== Mus musculus Prss21, Testisin ==

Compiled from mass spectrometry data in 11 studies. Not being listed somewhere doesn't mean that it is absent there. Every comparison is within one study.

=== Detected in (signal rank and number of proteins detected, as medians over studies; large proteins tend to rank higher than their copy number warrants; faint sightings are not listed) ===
* sperm — rank 420 of 4200 (3 studies, 230 to 650)
* testis — rank 1300 of 5200 (5 studies, 190 to 2300)
* round spermatids — rank 2000 of 6100 (2 studies, 210 to 3700)

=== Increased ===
* zygotene vs leptotene spermatocytes, in sorted male germ cells from mouse testis: quantified only in Zygotene (n=3)
* early diplotene vs late pachytene spermatocytes, in sorted male germ cells from mouse testis: 16x (n=3)

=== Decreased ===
* Mov10l1 conditional knockout vs littermate control, in testes of adult mice: 4.3x (n=5)
* NHWD870 (4 mg/kg, 3 weeks) vs untreated, in testis of six-week-old male C57 mice: 2.1x (n=3)